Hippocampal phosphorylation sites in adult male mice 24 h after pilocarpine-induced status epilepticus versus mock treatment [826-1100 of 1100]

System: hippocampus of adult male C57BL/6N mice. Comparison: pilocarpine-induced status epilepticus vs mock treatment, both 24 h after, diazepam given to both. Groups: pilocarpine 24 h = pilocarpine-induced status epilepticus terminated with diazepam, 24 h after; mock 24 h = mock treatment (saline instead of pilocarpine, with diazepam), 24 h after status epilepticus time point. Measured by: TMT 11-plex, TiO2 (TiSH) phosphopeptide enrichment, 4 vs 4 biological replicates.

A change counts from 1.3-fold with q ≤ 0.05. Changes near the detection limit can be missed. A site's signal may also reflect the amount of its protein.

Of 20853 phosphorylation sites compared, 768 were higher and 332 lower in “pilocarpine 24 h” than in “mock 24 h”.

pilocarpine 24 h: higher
Rps6 T241 Small ribosomal subunit protein eS6 [P62754]; 1.4×
Arhgef17 S79 Rho guanine nucleotide exchange factor 17 [Q80U35]; 1.4×
Clcn2 S901 Chloride channel protein [Q9R0A1]; 1.4×
Clmn S724 Calmin [Q8C5W0]; 1.4×
Rem2 S295 GTP-binding protein REM 2 [Q8VEL9]; 1.4×
Tsnax S33 Translin-associated protein X [Q9QZE7]; 1.4×
Eif4b S425 Eukaryotic translation initiation factor 4B [Q8BGD9]; 1.4×
Stx7 S129 Syntaxin-7 [O70439]; 1.4×
Ntrk2 Y705 BDNF/NT-3 growth factors receptor [P15209]; 1.4×
Syt4 S68 Synaptotagmin-4 [P40749]; 1.4×
Anks3 T478 and/or S479 Ankyrin repeat and SAM domain-containing protein 3 [Q9CZK6]; 1.4×
Spag9 S332 C-Jun-amino-terminal kinase-interacting protein 4 [Q58A65]; 1.4×
Ppig S694 Peptidyl-prolyl cis-trans isomerase G [A2AR02]; 1.4×
Acsbg1 S70 Long-chain-fatty-acid--CoA ligase ACSBG1 [Q99PU5]; 1.4×
Pakap T830 A-kinase anchor protein 2 [O54931]; 1.4×
Rpl18a S123 Large ribosomal subunit protein eL20 [P62717]; 1.4×
Mapk4 S430 Mitogen-activated protein kinase 4 [Q6P5G0]; 1.4×
Irs2 T571 Insulin receptor substrate 2 [P81122]; 1.4×
Lsm11 T250 U7 snRNA-associated Sm-like protein LSm11 [Q8BUV6]; 1.4×
Itpkb S189 Kinase [B2RXC2]; 1.4×
Adgrg1 S670 Adhesion G-protein coupled receptor G1 [Q8K209]; 1.4×
Prkag2 S117 5'-AMP-activated protein kinase subunit gamma-2 [Q91WG5]; 1.4×
H2-T22 S301 H2-T22 protein [Q9BCZ1]; 1.4×
Vim S73 Vimentin [P20152]; 1.4×
Mpdz S1273 Multiple PDZ domain protein [Q8VBX6]; 1.4×
Gfap T147 Glial fibrillary acidic protein [P03995]; 1.4×
Lrrfip1 S605 Leucine-rich repeat flightless-interacting protein 1 [Q3UZ39]; 1.4×
Csde1 S514 Cold shock domain-containing protein E1 [Q91W50]; 1.4×
Trip10 S482 Cdc42-interacting protein 4 [Q8CJ53]; 1.4×
Jph3 S578 Junctophilin-3 [Q9ET77]; 1.4×
Ssfa2 S90 Sperm-specific antigen 2 homolog [A2AQD6]; 1.4×
Nav2 S1112 Neuron navigator 2 [V9GXT3]; 1.4×
Tprn S184 Taperin [A2AI08]; 1.4×
Irs2 S362 Insulin receptor substrate 2 [P81122]; 1.4×
Paf1 S394 RNA polymerase II-associated factor 1 homolog [Q8K2T8]; 1.4×
Sec14l2 S46 SEC14-like protein 2 [Q99J08]; 1.4×
Map1a S1177 Microtubule-associated protein 1A [Q9QYR6]; 1.4×
Las1l S20 Ribosomal biogenesis protein LAS1L [A2BE28]; 1.4×
Ptdss2 S14 Phosphatidylserine synthase 2 [Q9Z1X2]; 1.4×
Zc3h18 S64 Zinc finger CCCH domain-containing protein 18 [Q0P678]; 1.4×
Sf3b2 S329 Splicing factor 3B subunit 2 [Q3UJB0]; 1.4×
Dlg4 S584 Disks large homolog 4 [Q62108]; 1.4×
Kcnj6 T399 G protein-activated inward rectifier potassium channel 2 [P48542]; 1.4×
Sash3 S7 SAM and SH3 domain-containing protein 3 [Q8K352]; 1.4×
Atg2a S725 and/or T726 Autophagy-related protein 2 homolog A [Q6P4T0]; 1.4×
Eef1e1 S173 Eukaryotic translation elongation factor 1 epsilon-1 [Q9D1M4]; 1.4×
Glyr1 T148 Putative oxidoreductase GLYR1 [Q922P9]; 1.4×
Mapk3 Y205 Mitogen-activated protein kinase 3 [Q63844]; 1.4×
Suds3 S45 Sin3 histone deacetylase corepressor complex component SDS3 [Q8BR65]; 1.4×
Rab24 S160 Ras-related protein Rab-24 [P35290]; 1.4×
Cwc25 S309 Pre-mRNA-splicing factor CWC25 homolog [Q9DBF7]; 1.4×
Tns3 S769 Tensin-3 [Q5SSZ5]; 1.4×
Larp4 S717 La-related protein 4 [Q8BWW4]; 1.4×
Grin2b S1088 Glutamate receptor ionotropic, NMDA 2B [Q01097]; 1.4×
Sh3bp2 S442 SH3 domain-binding protein 2 [Q06649]; 1.4×
Paqr9 S33 Membrane progesterone receptor epsilon [Q6TCG2]; 1.4×
Pnn S698 Pinin [O35691]; 1.4×
Pak2 S152 Serine/threonine-protein kinase PAK 2 [Q8CIN4]; 1.4×
Frs2 T227 Fibroblast growth factor receptor substrate 2 [Q8C180]; 1.4×
Atxn2l S109 Ataxin-2-like protein [Q7TQH0]; 1.4×
Sorbs2 S235 Sorbin and SH3 domain-containing protein 2 [Q3UTJ2]; 1.4×
Arhgef26 S199 Rho guanine nucleotide exchange factor 26 [D3YYY8]; 1.4×
Cacna1h S767 Voltage-dependent T-type calcium channel subunit alpha-1H [O88427]; 1.4×
Rabl6 S658 Rab-like protein 6 [Q5U3K5]; 1.4×
Sde2 S281 Splicing regulator SDE2 [Q8K1J5]; 1.4×
Pakap S964 A-kinase anchor protein 2 [O54931]; 1.4×
Ncbp1 S7 Nuclear cap-binding protein subunit 1 [Q3UYV9]; 1.4×
Carmil1 S1294 F-actin-uncapping protein LRRC16A [Q6EDY6]; 1.4×
Trappc8 S1172 Trafficking protein particle complex 8 [A0A286YCX6]; 1.4×
Carmil1 S1335 F-actin-uncapping protein LRRC16A [Q6EDY6]; 1.4×
Disp2 S1317 Protein dispatched homolog 2 [Q8CIP5]; 1.4×
Arhgap39 S362 Rho GTPase-activating protein 39 [P59281]; 1.4×
Hsph1 S555 Heat shock protein 105 kDa [Q61699]; 1.4×
Pi4k2a S468 Phosphatidylinositol 4-kinase type 2-alpha [Q2TBE6]; 1.4×
Fry S1383 Protein furry homolog [E9Q8I9]; 1.4×
Cul3 S447 Cullin-3 [Q9JLV5]; 1.4×
Leo1 S154 RNA polymerase-associated protein LEO1 [Q5XJE5]; 1.4×
Ints1 S1320 Integrator complex subunit 1 [Q6P4S8]; 1.4×
Eif4g1 S1231 Eukaryotic translation initiation factor 4 gamma 1 [Q6NZJ6]; 1.4×
Tfeb S331 Transcription factor EB [Q9R210]; 1.4×
Emc8 S100 ER membrane protein complex subunit 8 [O70378]; 1.4×
Golm1 S213 Golgi membrane protein 1 [Q91XA2]; 1.4×
Dctn2 S300 Dynactin subunit 2 [Q99KJ8]; 1.4×
Amotl1 S253 Angiomotin-like protein 1 [Q9D4H4]; 1.4×
Fyb1 S222 FYN-binding protein 1 [O35601]; 1.4×
Map3k4 S1241 Mitogen-activated protein kinase kinase kinase 4 [O08648]; 1.4×
Mideas S915 Mitotic deacetylase associated SANT domain protein [A0A1Y7VP67]; 1.4×
Ivns1abp S338 Influenza virus NS1A-binding protein homolog [Q920Q8]; 1.4×
Rap1gds1 S597 Rap1 GTPase-GDP dissociation stimulator 1 [E9Q912]; 1.4×
Hectd2 S9 Probable E3 ubiquitin-protein ligase HECTD2 [Q8CDU6]; 1.4×
Srrm2 S1576 Serine/arginine repetitive matrix protein 2 [Q8BTI8]; 1.4×
Copa S173 Coatomer subunit alpha [Q8CIE6]; 1.4×
Pik3c2a S261 Phosphatidylinositol 4-phosphate 3-kinase C2 domain-containing subunit alpha [Q61194]; 1.4×
Itsn2 S843 Intersectin-2 [Q9Z0R6]; 1.4×
Akap13 S2692 A-kinase anchor protein 13 [E9Q394]; 1.4×
Stk10 S513 Serine/threonine-protein kinase 10 [O55098]; 1.4×
Cwc25 S307 Pre-mRNA-splicing factor CWC25 homolog [Q9DBF7]; 1.4×
Ptk2 T678 Focal adhesion kinase 1 [P34152]; 1.4×
Rasgrf1 S199 Ras-specific guanine nucleotide-releasing factor 1 [P27671]; 1.4×
Svil T811 Supervillin [Q8K4L3]; 1.4×
Rrp1 S439 Ribosomal RNA processing protein 1 homolog A [P56183]; 1.4×
Hdgfl2 S450 Hepatoma-derived growth factor-related protein 2 [Q3UMU9]; 1.4×
Rrp1 S440 Ribosomal RNA processing protein 1 homolog A [P56183]; 1.4×
Dnajb1 S16 DnaJ homolog subfamily B member 1 [Q9QYJ3]; 1.4×
Atp2a2 S38 Sarcoplasmic/endoplasmic reticulum calcium ATPase 2 [O55143]; 1.4×
Nedd1 S379 Protein NEDD1 [P33215]; 1.4×
Wnk1 S1872 Serine/threonine-protein kinase WNK1 [P83741]; 1.4×
Dtna S666 Dystrobrevin alpha [Q9D2N4]; 1.4×
Uchl1 S76 Ubiquitin carboxyl-terminal hydrolase isozyme L1 [Q9R0P9]; 1.4×
Shc4 S132 SHC-transforming protein 4 [Q6S5L9]; 1.4×
Arhgap5 S1196 Rho GTPase-activating protein 5 [P97393]; 1.4×
Eif4b S430 Eukaryotic translation initiation factor 4B [Q8BGD9]; 1.4×
Mpdz S1271 Multiple PDZ domain protein [Q8VBX6]; 1.4×
Thoc5 T30 THO complex subunit 5 homolog [Q8BKT7]; 1.4×
Rem2 S296 GTP-binding protein REM 2 [Q8VEL9]; 1.4×
Als2 S8 Alsin [Q920R0]; 1.4×
Ttll2 T454 Probable tubulin polyglutamylase TTLL2 [A4Q9E4]; 1.4×
Gja1 Y137 Gap junction alpha-1 protein [P23242]; 1.4×
Necab2 S271 N-terminal EF-hand calcium-binding protein 2 [Q91ZP9]; 1.4×
Elfn2 S451 Protein phosphatase 1 regulatory subunit 29 [Q68FM6]; 1.4×
Nedd4l T331 E3 ubiquitin-protein ligase NEDD4-like [Q8CFI0]; 1.4×
Camk2a S257 Calcium/calmodulin-dependent protein kinase type II subunit alpha [P11798]; 1.4×
Atxn10 S352 Ataxin-10 [P28658]; 1.4×
Psmd3 S43 26S proteasome non-ATPase regulatory subunit 3 [P14685]; 1.4×
Ssfa2 S673 Sperm-specific antigen 2 homolog [A2AQD6]; 1.4×
Tle3 S217 Transducin-like enhancer protein 3 [Q08122]; 1.4×
Pitpnm2 S129 Membrane-associated phosphatidylinositol transfer protein 2 [Q6ZPQ6]; 1.4×
Dtx3l S558 E3 ubiquitin-protein ligase DTX3L [Q3UIR3]; 1.4×
Epb41l2 S15 Band 4.1-like protein 2 [O70318]; 1.4×
Acin1 S710 Apoptotic chromatin condensation inducer in the nucleus [Q9JIX8]; 1.4×
Sgta S307 Small glutamine-rich tetratricopeptide repeat-containing protein alpha [Q8BJU0]; 1.4×
Slk S566 STE20-like serine/threonine-protein kinase [O54988]; 1.4×
Cadm3 S386 Cell adhesion molecule 3 [Q99N28]; 1.4×
Nav1 S1091 Neuron navigator 1 [Q8CH77]; 1.4×
Wipf3 T106 WAS/WASL-interacting protein family member 3 [P0C7L0]; 1.4×
Shank3 S394 SH3 and multiple ankyrin repeat domains protein 3 [Q4ACU6]; 1.4×
Atp2b1 T1076 Plasma membrane calcium-transporting ATPase 1 [G5E829]; 1.4×
Pak1ip1 S361 p21-activated protein kinase-interacting protein 1 [Q9DCE5]; 1.4×
Cnksr2 S467 Connector enhancer of kinase suppressor of ras 2 [Q80YA9]; 1.4×
Tmem245 S327 Transmembrane protein 245 [B1AZA5]; 1.4×
Sos1 S1147 Son of sevenless homolog 1 [Q62245]; 1.4×
Ssr3 S11 Translocon-associated protein subunit gamma [Q9DCF9]; 1.4×
Cope S13 Coatomer subunit epsilon [O89079]; 1.4×
Blnk S220 B-cell linker protein [Q9QUN3]; 1.4×
Lrrc7 S1233 Leucine-rich repeat-containing protein 7 [Q80TE7]; 1.4×
Plpp3 S19 Phospholipid phosphatase 3 [Q99JY8]; 1.4×
Rilpl1 T348 RILP-like protein 1 [Q9JJC6]; 1.4×
Gfap S320 Glial fibrillary acidic protein [P03995]; 1.4×
Myo9b S1264 Unconventional myosin-IXb [Q9QY06]; 1.4×
Irs2 S675 Insulin receptor substrate 2 [P81122]; 1.4×
Peak1 S691 Inactive tyrosine-protein kinase PEAK1 [Q69Z38]; 1.4×
Hsp90aa1 S252 Heat shock protein HSP 90-alpha [P07901]; 1.4×
Sqstm1 S308 Sequestosome-1 [Q64337]; 1.4×
Zfp36l2 S416 mRNA decay activator protein ZFP36L2 [P23949]; 1.4×
Nfil3 S301 Nuclear factor interleukin-3-regulated protein [O08750]; 1.4×
Ag2 S108 Uncharacterized protein C11orf96 homolog [Q3UPL5]; 1.4×
Ark2n S69 Protein ARK2N [Q8BH50]; 1.4×
Trim25 S424 E3 ubiquitin/ISG15 ligase TRIM25 [Q61510]; 1.4×
Prkag2 S71 5'-AMP-activated protein kinase subunit gamma-2 [Q91WG5]; 1.4×
Epha6 Y830 Receptor protein-tyrosine kinase [Q62413]; 1.4×
Tln1 S1227 Talin-1 [P26039]; 1.4×
Tmem230 S14 Transmembrane protein 230 [Q8CIB6]; 1.4×
Tamalin S384 General receptor for phosphoinositides 1-associated scaffold protein [Q9JJA9]; 1.4×
Begain S357 Brain-enriched guanylate kinase-associated protein [Q68EF6]; 1.4×
Rnf130 T372 E3 ubiquitin-protein ligase RNF130 [Q8VEM1]; 1.4×
Prkag2 T97 5'-AMP-activated protein kinase subunit gamma-2 [Q91WG5]; 1.4×
Ubap1 S146 Ubiquitin-associated protein 1 [Q8BH48]; 1.4×
Gprasp1 S923 G-protein coupled receptor-associated sorting protein 1 [Q5U4C1]; 1.4×
Serbp1 S197 SERPINE1 mRNA-binding protein 1 [Q9CY58]; 1.4×
Eps15 S324 Epidermal growth factor receptor substrate 15 [P42567]; 1.4×
Fgd6 S494 FYVE, RhoGEF and PH domain-containing protein 6 [Q69ZL1]; 1.4×
Ahnak S94 AHNAK nucleoprotein [E9Q616]; 1.4×
Eef1akmt2 S239 EEF1A lysine methyltransferase 2 [Q9D853]; 1.3×
Lrrc7 S889 Leucine-rich repeat-containing protein 7 [Q80TE7]; 1.3×
Shank1 S534 SH3 and multiple ankyrin repeat domains protein 1 [D3YZU1]; 1.3×
Ttyh1 S449 Protein tweety homolog 1 [Q9D3A9]; 1.3×
Map1a S1196 Microtubule-associated protein 1A [Q9QYR6]; 1.3×
Prrc2b S555 Protein PRRC2B [Q7TPM1]; 1.3×
Homer1 S298 Homer protein homolog 1 [Q9Z2Y3]; 1.3×
Ankfy1 S861 Rabankyrin-5 [Q810B6]; 1.3×
Hsph1 T503 Heat shock protein 105 kDa [Q61699]; 1.3×
Irf2bpl S313 Probable E3 ubiquitin-protein ligase IRF2BPL [Q8K3X4]; 1.3×
Sipa1l1 S1234 Signal-induced proliferation-associated 1-like protein 1 [Q8C0T5]; 1.3×
Gsto1 S139 Glutathione S-transferase omega-1 [O09131]; 1.3×
Rps6 S236 Small ribosomal subunit protein eS6 [P62754]; 1.3×
Trappc12 S114 Trafficking protein particle complex subunit 12 [Q8K2L8]; 1.3×
Irs2 S590 Insulin receptor substrate 2 [P81122]; 1.3×
Kcnk10 S409 Potassium channel subfamily K member 10 [Q8BUW1]; 1.3×
Srrm4 T101 Serine/arginine repetitive matrix protein 4 [Q8BKA3]; 1.3×
Fasn S1483 Fatty acid synthase [P19096]; 1.3×
D3Ertd751e S44 UPF0462 protein C4orf33 homolog [Q8BGN2]; 1.3×
Fis1 S29 Mitochondrial fission 1 protein [Q9CQ92]; 1.3×
Specc1 S328 Cytospin-B [Q5SXY1]; 1.3×
Zc3h11a S740 Zinc finger CCCH domain-containing protein 11A [Q6NZF1]; 1.3×
Rsrc2 S46 Arginine/serine-rich coiled-coil protein 2 [A2RTL5]; 1.3×
Map2 S626 Microtubule-associated protein 2 [P20357]; 1.3×
Ehbp1 S1061 EH domain-binding protein 1 [Q69ZW3]; 1.3×
Rplp1 S104 Large ribosomal subunit protein P1 [P47955]; 1.3×
Map1a S1289 Microtubule-associated protein 1A [Q9QYR6]; 1.3×
Lpxn S54 Leupaxin [Q99N69]; 1.3×
Hnrnph1 S63 Heterogeneous nuclear ribonucleoprotein H [O35737]; 1.3×
Gfap T40 Glial fibrillary acidic protein [P03995]; 1.3×
Wnk1 S165 Serine/threonine-protein kinase WNK1 [P83741]; 1.3×
Camkv T183 CaM kinase-like vesicle-associated protein [Q3UHL1]; 1.3×
Immt S128 MICOS complex subunit Mic60 [Q8CAQ8]; 1.3×
Arpc5 S97 Actin-related protein 2/3 complex subunit 5 [Q9CPW4]; 1.3×
Irf2bpl S526 Probable E3 ubiquitin-protein ligase IRF2BPL [Q8K3X4]; 1.3×
Lxn S130 Latexin [P70202]; 1.3×
Etv6 S215 Transcription factor ETV6 [P97360]; 1.3×
Vim S459 Vimentin [P20152]; 1.3×
Vamp2 S80 Vesicle-associated membrane protein 2 [P63044]; 1.3×
Wbp1l S238 WW domain binding protein 1-like [Q8BGW2]; 1.3×
Pcm1 S93 Pericentriolar material 1 protein [Q9R0L6]; 1.3×
Wdr81 S1570 WD repeat-containing protein 81 [Q5ND34]; 1.3×
Camk2a S449 Calcium/calmodulin-dependent protein kinase type II subunit alpha [P11798]; 1.3×
Ssfa2 S738 Sperm-specific antigen 2 homolog [A2AQD6]; 1.3×
Irs2 S66 Insulin receptor substrate 2 [P81122]; 1.3×
Ell2 S501 RNA polymerase II elongation factor ELL2 [Q3UKU1]; 1.3×
Mtmr1 S350 Phosphatidylinositol-3-phosphate phosphatase MTMR1 [Q9Z2C4]; 1.3×
Brd3 S280 Bromodomain-containing protein 3 [Q8K2F0]; 1.3×
Ndrg1 S342 Protein NDRG1 [Q62433]; 1.3×
Slc26a2 S12 Sulfate transporter [Q62273]; 1.3×
Casc3 S115 Protein CASC3 [Q8K3W3]; 1.3×
Hspa1b S604 Heat shock 70 kDa protein 1B [P17879]; 1.3×
Acsl4 S57 Long-chain-fatty-acid--CoA ligase 4 [Q9QUJ7]; 1.3×
Fam133b S244 Protein FAM133B [Q9CVI2]; 1.3×
Frmd8 S23 FERM domain-containing protein 8 [Q3UFK8]; 1.3×
Lppr2 T284 Lipid phosphate phosphatase-related protein type 2 [A0A087WQF0]; 1.3×
2900026A02Rik S600 RIKEN cDNA 2900026A02 gene [A0A1B0GR85]; 1.3×
Slc2a1 S473 Solute carrier family 2, facilitated glucose transporter member 1 [P17809]; 1.3×
Disp2 S1198 Protein dispatched homolog 2 [Q8CIP5]; 1.3×
Epb41l2 S492 Band 4.1-like protein 2 [O70318]; 1.3×
Psmd3 S45 26S proteasome non-ATPase regulatory subunit 3 [P14685]; 1.3×
Supt16h S650 FACT complex subunit SPT16 [Q920B9]; 1.3×
Map2 S28 Microtubule-associated protein 2 [P20357]; 1.3×
Pi4ka S1427 Phosphatidylinositol 4-kinase alpha [E9Q3L2]; 1.3×
Rab1 Y5 Ras-related protein Rab-1B [Q5SW88]; 1.3×
Son S256 Protein SON [Q9QX47]; 1.3×
Usp9x S2547 Ubiquitin carboxyl-terminal hydrolase [P70398]; 1.3×
Paat S435 ATPase PAAT [Q9D2Q3]; 1.3×
Cct8 S537 T-complex protein 1 subunit theta [P42932]; 1.3×
Tomm34 S186 Mitochondrial import receptor subunit TOM34 [Q9CYG7]; 1.3×
Syt4 T122 Synaptotagmin-4 [P40749]; 1.3×
Hspa4l S832 Heat shock 70 kDa protein 4L [P48722]; 1.3×
Trappc9 S834 Trafficking protein particle complex subunit 9 [Q3U0M1]; 1.3×
Irs2 S1165 Insulin receptor substrate 2 [P81122]; 1.3×
Cnksr2 T431 Connector enhancer of kinase suppressor of ras 2 [Q80YA9]; 1.3×
Calu Y47 Calumenin [O35887]; 1.3×
Ufd1 S129 Ubiquitin recognition factor in ER-associated degradation protein 1 [P70362]; 1.3×
Cpeb4 S97 Cytoplasmic polyadenylation element-binding protein 4 [Q7TN98]; 1.3×
Kpna1 S244 Importin subunit alpha-5 [Q60960]; 1.3×
Tra2a S20 Transformer-2 protein homolog alpha [Q6PFR5]; 1.3×
Ptpn12 S734 Tyrosine-protein phosphatase non-receptor type 12 [P35831]; 1.3×
Huwe1 S1298 E3 ubiquitin-protein ligase HUWE1 [Q7TMY8]; 1.3×
Tmf1 S138 TATA element modulatory factor [B9EKI3]; 1.3×
Ppfia3 S321 Liprin-alpha-3 [P60469]; 1.3×
Exoc8 S142 Exocyst complex component 8 [Q6PGF7]; 1.3×
Rtf1 S82 RNA polymerase-associated protein RTF1 homolog [A2AQ19]; 1.3×
Srrt T543 Serrate RNA effector molecule homolog [Q99MR6]; 1.3×
Fchsd2 S644 F-BAR and double SH3 domains protein 2 [Q3USJ8]; 1.3×
Pepd S162 Xaa-Pro dipeptidase [Q11136]; 1.3×
Cdc42bpa S750 Non-specific serine/threonine protein kinase [Q3UU96]; 1.3×
Cic S1082 Protein capicua homolog [Q924A2]; 1.3×
Sfxn3 S311 Sideroflexin-3 [Q91V61]; 1.3×
Clock T847 Circadian locomoter output cycles protein kaput [O08785]; 1.3×
Pdha1 Y242 Pyruvate dehydrogenase E1 component subunit alpha, somatic form, mitochondrial [P35486]; 1.3×
Disp2 S1119 Protein dispatched homolog 2 [Q8CIP5]; 1.3×
Prkd3 S364 Serine/threonine-protein kinase [Q8K1Y2]; 1.3×
Arid5b S526 AT-rich interactive domain-containing protein 5B [Q8BM75]; 1.3×
Rps6 S240 Small ribosomal subunit protein eS6 [P62754]; 1.3×
Mapk1 T183 Mitogen-activated protein kinase 1 [P63085]; 1.3×
Hnrnpa1 S6 Heterogeneous nuclear ribonucleoprotein A1 [P49312]; 1.3×
Plekhg2 S478 Pleckstrin homology domain-containing family G member 2 [Q6KAU7]; 1.3×
Gnl3 S505 Guanine nucleotide-binding protein-like 3 [Q8CI11]; 1.3×
Ell2 S315 RNA polymerase II elongation factor ELL2 [Q3UKU1]; 1.3×